**SNRNP70 (U1 small nuclear ribonucleoprotein 70 kDa) in Homo sapiens (entries 1 to 266 of 1067)**

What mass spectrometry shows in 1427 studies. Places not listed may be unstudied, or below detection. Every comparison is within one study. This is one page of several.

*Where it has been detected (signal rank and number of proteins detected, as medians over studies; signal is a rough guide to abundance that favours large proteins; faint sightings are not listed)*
• Purkinje cells	#56 of 3400 (1 study)
• aortic smooth muscle cells	#130 of 5300 (1 study)
• telencephalic organoids	#140 of 5900 (1 study)
• HEK293 Flp-In cells	#200 of 8400 (1 study)
• Merkel cell carcinoma xenograft tumor (Homo sapiens with Mus musculus)	#230 of 11000 (1 study)
• OV231 cells	#190 of 7200 (1 study)
• HSC-6 cells	#140 of 3200 (1 study)
• neurons	#190 of 5800 (1 study)
• double-positive cells	#200 of 5800 (1 study)
• VL-17A cells	#200 of 6100 (1 study)
• astrocytes (Homo sapiens with Human immunodeficiency virus 1 with Severe acute respiratory syndrome coronavirus 2)	#230 of 5600 (1 study)
• Hep3B2.1-7 cells	#250 of 6600 (1 study)
• LP-1 cells	#280 of 8100 (1 study)
• PSN1 cells	#290 of 8900 (1 study)
• SCC-25 cells	#190 of 3300 (1 study)
• colon cancer cells	#260 of 6100 (1 study)
• hESC-derived organoids	#290 of 7200 (1 study)
• OPM-2 cells	#320 of 8100 (1 study)
• metastatic tumor	#160 of 2100 (1 study)
• stem cell-derived islets	#250 of 4700 (1 study)
• epidermal keratinocytes	#220 of 3400 (2 studies, 150 to 280)
• pancreatic neuroendocrine neoplasm	#310 of 7000 (1 study)
• trophectoderm-like cells	#350 of 8600 (1 study)
• CHME3 cells	#240 of 3800 (1 study)
• acute myeloid leukemia cells	#250 of 4300 (1 study)
• pericytes (Homo sapiens with Severe acute respiratory syndrome coronavirus 2)	#310 of 6500 (1 study)
• AC16 cells	#310 of 6500 (2 studies, 290 to 340)
• PEO1 cells	#310 of 6300 (1 study)
• neural stem cells	#360 of 8400 (2 studies, 360 to 370)
• IGROV1 cells	#290 of 5200 (1 study)
• VCaP cells	#320 of 6300 (2 studies, 280 to 350)
• LS180 cells	#420 of 11000 (1 study)
• Huh7 xenograft tumor (Homo sapiens with Mus musculus)	#270 of 4400 (1 study)
• astrocytes (Homo sapiens with Severe acute respiratory syndrome coronavirus 2)	#310 of 5600 (1 study)
• T-REx-293 cells	#350 of 7100 (2 studies, 200 to 490)
• bone marrow mesenchymal progenitor cells	#240 of 3500 (1 study)
• HD-MB03 cells	#270 of 4300 (2 studies, 220 to 320)
• MEG-01 cells	#360 of 7300 (2 studies, 350 to 370)
• T2 cells	#290 of 4700 (1 study)
• endothelial colony forming cells	#390 of 8300 (1 study)
• prostate cancer cells	#290 of 4500 (4 studies, 67 to 350)
• SiHa cells (Homo sapiens with Human papillomavirus type 16)	#270 of 3900 (1 study)
• N/TERT-1 keratinocytes	#360 of 6900 (1 study)
• proximal tubular epithelial cells	#350 of 6400 (1 study)
• pericytes (Homo sapiens with Human immunodeficiency virus 1 with Severe acute respiratory syndrome coronavirus 2)	#350 of 6500 (1 study)
• JHOC-5 cells	#360 of 6900 (2 studies, 320 to 410)
• 1BR3-hTERT cells	#380 of 7400 (1 study)
• breast cell lines	#210 of 2300 (1 study)
• ERα-CALUX cells	#310 of 4700 (1 study)
• LNCaP AI cells	#370 of 6700 (1 study)
• K029A cells	#380 of 6600 (1 study)
• brain endothelial cells	#430 of 8500 (1 study)
• HEK293T cells (Homo sapiens with Severe acute respiratory syndrome coronavirus 2)	#340 of 5200 (1 study)
• HAP1 cells	#400 of 7000 (12 studies, middle half 340 to 570)
• A2780 cells	#370 of 6100 (4 studies, 210 to 1200)
• peripheral blood AML blasts	#350 of 5500 (1 study)
• gastric cancer cell lines	#410 of 7500 (1 study)
• Flp-In 293 cells	#420 of 7700 (1 study)
• MD55A3 cells	#420 of 7700 (1 study)
• KM12SM cells	#400 of 6700 (1 study)
• lymphoma cell lines	#460 of 9100 (1 study)
• iPSC-derived astrocytes (Homo sapiens with JC polyomavirus)	#420 of 7600 (1 study)
• CD34+ hematopoietic stem/progenitor cells	#400 of 7000 (1 study)
• LUHMES cells	#340 of 4700 (2 studies, 310 to 360)
• Panc 10.05 cells	#360 of 5500 (1 study)
• HMC3 cells	#440 of 8100 (2 studies, 370 to 510)
• BxPC-3 cells	#280 of 3300 (3 studies, 280 to 470)
• HEL92.1.7 cells	#380 of 5800 (1 study)
• cholangiocytes	#420 of 7500 (1 study)
• OMM2.3 cells	#280 of 3300 (1 study)
• kidney endothelial cells	#460 of 8500 (1 study)
• medulloblastoma tumor	#450 of 8300 (1 study)
• intermediate monocytes	#320 of 4100 (1 study)
• Calu-3 cells	#430 of 7400 (2 studies, 290 to 570)
• 293T cells (Homo sapiens with Severe acute respiratory syndrome coronavirus 2)	#430 of 7600 (1 study)
• 1411H cells	#230 of 2100 (1 study)
• OV81.2 cells	#420 of 7200 (1 study)
• DU145 cells	#400 of 6200 (2 studies, 330 to 460)
• QBI-293 cells	#420 of 7000 (1 study)
• TEX cells	#420 of 6800 (1 study)
• A549 cells (Homo sapiens with Simian adenovirus Y25 with Severe acute respiratory syndrome coronavirus 2)	#400 of 6400 (1 study)
• U1 cells (Homo sapiens with Human immunodeficiency virus 1)	#410 of 6400 (1 study)
• choroid plexus organoids	#400 of 6300 (1 study)
• HEK293 cells	#370 of 5400 (53 studies, middle half 270 to 450)
• glioma stem cells	#430 of 7000 (3 studies, 230 to 600)
• PeTa cells	#310 of 3700 (1 study)
• ES-2 cells	#360 of 4800 (1 study)
• pancreatic stroma	#230 of 2000 (1 study)
• A375R cells	#390 of 5600 (1 study)
• KM12C cells	#420 of 6800 (1 study)
• neural progenitor cells	#390 of 5700 (5 studies, 130 to 490)
• NCI-H23 cells	#380 of 5400 (2 studies, 360 to 410)
• SNU-423 cells	#420 of 6600 (1 study)
• 1321N1 cells	#540 of 11000 (1 study)
• K562 cells	#400 of 5900 (24 studies, middle half 350 to 710)
• H1299 cells	#440 of 7300 (3 studies, 220 to 730)
• embryoid bodies	#440 of 7200 (1 study)
• AML cells	#400 of 6000 (3 studies, 270 to 910)
• tonsil	#370 of 5000 (1 study)
• SET-2 cells	#400 of 5900 (1 study)
• lung endothelial cells	#490 of 8500 (1 study)
• induced pluripotent stem cells	#440 of 7000 (20 studies, middle half 400 to 500)
• peripheral blood leukocytes	#340 of 4100 (1 study)
• LNCaP-abl cells	#230 of 1900 (1 study)
• A673 cells	#410 of 5900 (2 studies, 280 to 550)
• CD8+ CAR-T cells	#430 of 6400 (1 study)
• iPSC-derived endothelial cells	#440 of 6700 (1 study)
• chronic lymphocytic leukemia cells	#330 of 3800 (3 studies, 160 to 640)
• HEK293T cells	#390 of 5200 (47 studies, middle half 290 to 490)
• Ewing sarcoma cells	#470 of 7300 (1 study)
• IMR-32 cells	#310 of 3200 (1 study)
• iPSC-derived neuronal cells	#480 of 7600 (1 study)
• medulloblastoma	#480 of 7700 (2 studies, 430 to 530)
• WaGa cells (Homo sapiens with Merkel cell polyomavirus)	#350 of 4200 (1 study)
• 451Lu cells	#350 of 4000 (1 study)
• iPSC-derived neural cells	#500 of 8300 (1 study)
• MOLT-4 cells	#410 of 5600 (2 studies, 350 to 480)
• liver sinusoidal endothelial cells	#460 of 6800 (1 study)
• NALM-6 cells	#500 of 8100 (1 study)
• SH-SY5Y cells	#480 of 7100 (16 studies, middle half 410 to 740)
• LS1034 cells	#500 of 7900 (1 study)
• AMO-1 cells	#360 of 3900 (2 studies, 320 to 400)
• LPS141 cells	#470 of 6600 (1 study)
• SW480 and SW620 cells	#350 of 3700 (1 study)
• THP-1 cells (Homo sapiens with Semliki Forest virus)	#400 of 4900 (1 study)
• CD4+ T cells	#420 of 5200 (4 studies, 160 to 790)
• iPSC-derived podocytes	#340 of 3400 (1 study)
• cancer cell lines	#480 of 6900 (2 studies, 410 to 550)
• C-28/I2 cells	#360 of 3800 (1 study)
• pericytes	#470 of 6500 (1 study)
• H1792 cells	#320 of 2900 (1 study)
• Huh7 cells	#480 of 6500 (14 studies, middle half 370 to 550)
• LN-18 cells	#280 of 2300 (1 study)
• MIA PaCa-2 cells	#420 of 5100 (13 studies, middle half 400 to 720)
• MV4-11 cells	#480 of 6300 (6 studies, 310 to 690)
• NB1 cells	#550 of 8300 (2 studies, 410 to 680)
• NCI-H292 cells	#460 of 6000 (1 study)
• KG-1a cells	#460 of 6000 (1 study)
• VM-Cub-1 cells	#300 of 2400 (1 study)
• lentoid bodies	#560 of 8700 (1 study)
• mobilized peripheral blood CD34+ cells	#550 of 8300 (1 study)
• liver endothelial cells	#560 of 8400 (1 study)
• BT-549 cells	#470 of 5900 (4 studies, 180 to 720)
• NCI-H660 cells	#590 of 9500 (1 study)
• HSMM-C3 cells	#390 of 4100 (1 study)
• SK-N-BE(2) cells (Homo sapiens with Human alphaherpesvirus 3)	#460 of 5600 (1 study)
• OECM-1 cells	#500 of 6700 (1 study)
• hematopoietic stem cells	#360 of 3500 (1 study)
• HepG2 cells	#480 of 6000 (20 studies, middle half 400 to 600)
• SK-MEL-147 cells	#550 of 8000 (1 study)
• NCI-H2030 cells	#460 of 5600 (2 studies, 380 to 550)
• RD cells	#540 of 7700 (2 studies, 500 to 590)
• SW480 cells	#500 of 6500 (9 studies, middle half 460 to 570)
• P12-ICHIKAWA cells	#360 of 3300 (1 study)
• cultured cancer cells	#570 of 8300 (1 study)
• AGS cells	#450 of 5300 (3 studies, 400 to 500)
• MFM223 and MDA-MB-231 cells	#520 of 6900 (1 study)
• EGI-1 cells	#480 of 5800 (1 study)
• ACH-3P cells	#320 of 2600 (1 study)
• A549 cells (Homo sapiens with Influenza A virus)	#530 of 7100 (4 studies, 320 to 790)
• induced hepatocytes	#480 of 5900 (1 study)
• A549-ACE2 cells	#470 of 5700 (3 studies, 280 to 710)
• differentiated neurons	#360 of 3200 (1 study)
• SK-MEL-28 cells	#530 of 7000 (2 studies, 500 to 560)
• SIG-M5 cells	#480 of 5800 (1 study)
• hCMEC/D3 cells	#470 of 5500 (2 studies, 390 to 550)
• 22Rv1 cells	#460 of 5100 (8 studies, middle half 370 to 610)
• 143B cells	#430 of 4500 (1 study)
• Hs 578T cells	#480 of 5600 (2 studies, 430 to 530)
• BeWo b30 cells	#400 of 4000 (1 study)
• A549-ACE2 cells (Homo sapiens with Severe acute respiratory syndrome coronavirus 2)	#480 of 5700 (3 studies, 290 to 660)
• MKL-1 cells (Homo sapiens with Merkel cell polyomavirus)	#400 of 3900 (1 study)
• WM239A cells	#540 of 7200 (1 study)
• U937 cells	#470 of 5400 (6 studies, 370 to 620)
• NIH:OVCAR-3 cells	#450 of 4900 (1 study)
• blood outgrowth endothelial cells	#590 of 8300 (1 study)
• GAMG cells	#540 of 7000 (2 studies, 470 to 610)
• MEL202 R625G-DEG cells	#580 of 7900 (1 study)
• HaCaT cells (Homo sapiens with Human alphaherpesvirus 1)	#500 of 5800 (1 study)
• HEK293A cells	#430 of 4400 (1 study)
• peripheral blood leukemia cells	#490 of 5600 (3 studies, 370 to 500)
• PNT1A cells	#480 of 5300 (1 study)
• placental villi (Homo sapiens with Zika virus)	#370 of 3200 (1 study)
• leukemic stem/progenitor cells	#580 of 7800 (1 study)
• skin tumor	#530 of 6500 (1 study)
• neuroepithelial stem cells	#380 of 3200 (1 study)
• RH36 cells	#430 of 4300 (1 study)
• UT-7 cells	#500 of 5900 (1 study)
• MDA-MB-435 cells	#300 of 2000 (1 study)
• 293T cells	#480 of 5400 (2 studies, 460 to 510)
• NCI-H1975 cells	#490 of 5500 (2 studies, 300 to 680)
• cardiac endothelial cells	#610 of 8400 (1 study)
• OCI-AML2 cells	#480 of 5200 (2 studies, 400 to 560)
• KARPAS-45 cells	#390 of 3400 (1 study)
• coronary artery endothelial cells	#460 of 4700 (3 studies, 390 to 650)
• OCI-AML5 cells	#510 of 5900 (1 study)
• tumor	#530 of 6200 (1 study)
• A431 cells	#520 of 6200 (4 studies, 450 to 780)
• RS4;11 cells	#510 of 5800 (1 study)
• KYSE-270 cells	#610 of 8300 (1 study)
• transplanted colon organoids	#460 of 4700 (1 study)
• DAOY cells	#520 of 5900 (2 studies, 340 to 700)
• BLM cells	#590 of 7700 (1 study)
• OCI-AML3 cells	#440 of 4300 (3 studies, 350 to 700)
• neural stem cell spheroids	#350 of 2600 (1 study)
• Huh7 cells (Homo sapiens with MERS coronavirus)	#560 of 6900 (1 study)
• JeKo-1 cells	#500 of 5500 (1 study)
• SEM cells	#610 of 8100 (1 study)
• CCRF-CEM cells	#410 of 3600 (1 study)
• SU.86.86 cells	#610 of 7900 (1 study)
• A549 cells	#540 of 6200 (30 studies, middle half 430 to 640)
• CaOV3 cells	#490 of 5000 (1 study)
• Expi293F cells	#400 of 3400 (1 study)
• H441 cells	#600 of 7600 (3 studies, 220 to 680)
• PEER cells	#400 of 3400 (1 study)
• DKFZ-BT40 cells	#520 of 5600 (1 study)
• HMy2.C1R cells	#610 of 7700 (1 study)
• SK-N-BE(2)-C cells	#480 of 4700 (1 study)
• ML-2 cells	#530 of 5800 (1 study)
• H9 embryonic stem cells	#470 of 4600 (1 study)
• RKO cells	#500 of 5200 (9 studies, middle half 400 to 690)
• LM2 cells	#600 of 7400 (1 study)
• brain organoids (Homo sapiens with Oropouche virus)	#510 of 5200 (1 study)
• ventricular zone	#360 of 2600 (1 study)
• placental villi	#400 of 3200 (1 study)
• PL-21 cells	#540 of 5700 (1 study)
• GSC456 glioblastoma stem cells	#590 of 7000 (1 study)
• MM6 cells	#550 of 5900 (1 study)
• iPSC-derived cardiomyocyte differentiation culture	#470 of 4400 (1 study)
• aortic endothelial cells	#560 of 6100 (2 studies, 480 to 630)
• Ishikawa cells	#520 of 5400 (2 studies, 340 to 700)
• SW620 cells	#510 of 5000 (6 studies, 360 to 1200)
• Mono-Mac-6 cells	#560 of 6000 (1 study)
• BE(2)-C cells	#530 of 5400 (2 studies)
• iPSC-derived neurons	#590 of 6800 (6 studies, 180 to 1400)
• LOUCY cells	#440 of 3600 (1 study)
• HK-2 cells	#490 of 4600 (2 studies, 460 to 520)
• OVSAHO cells	#510 of 5000 (1 study)
• OCI cells	#390 of 2900 (1 study)
• Huh1 cells	#550 of 5900 (2 studies, 360 to 740)
• KMS-34 cells	#490 of 4700 (1 study)
• KG-1 cells	#570 of 6000 (1 study)
• HPB-ALL cells	#420 of 3200 (1 study)
• MCF7 and T47D cells	#630 of 7400 (1 study)
• pluripotent stem cell-derived neurons	#470 of 4100 (1 study)
• imBMEP-A cells	#430 of 3500 (1 study)
• HEK293T cells (Homo sapiens with Human immunodeficiency virus 1)	#210 of 800 (1 study)
• urothelial tumoroids	#450 of 3800 (1 study)
• T-ALL cells	#510 of 4800 (2 studies, 470 to 550)
• LS174T cells	#510 of 4700 (2 studies, 400 to 620)
• neuroblastoma cells	#390 of 2700 (2 studies, 310 to 460)
• HCT116 cells	#530 of 5100 (34 studies, middle half 420 to 760)
• EOL-1 cells	#570 of 5900 (1 study)
• MOLT-16 cells	#430 of 3400 (1 study)
• ALL-SIL cells	#430 of 3300 (1 study)
• SK-MEL-2 cells	#600 of 6600 (1 study)
• H1688 cells	#350 of 2200 (1 study)
• Jurkat cells	#560 of 5600 (19 studies, middle half 410 to 660)
• HT-29 cells	#630 of 7100 (6 studies, 240 to 770)
• dermal microvascular endothelial cells	#610 of 6700 (2 studies, 510 to 720)
• KM12 cells	#560 of 5500 (2 studies, 240 to 870)
• embryonic stem cells	#630 of 7100 (6 studies, 320 to 2600)
• pelvis bone marrow	#560 of 5500 (1 study)
• tumor pericytes	#560 of 5600 (1 study)
• EA.hy926 cells	#670 of 7900 (2 studies, 490 to 850)
• A549 cells (Homo sapiens with Human adenovirus C serotype 5)	#570 of 5600 (1 study)